Title: Salmo salar sfpq – Splicing factor, proline- and glutamine-rich isoform X1 [B5X173]

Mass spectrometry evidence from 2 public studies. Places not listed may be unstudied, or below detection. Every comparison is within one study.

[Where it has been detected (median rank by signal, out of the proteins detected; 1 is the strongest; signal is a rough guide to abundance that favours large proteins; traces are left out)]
* skin mucus  rank 520 of 860 (1 study)
* pituitary gland  rank 2900 of 9400 (1 study)
* cerebellum  rank 5200 of 9300 (1 study)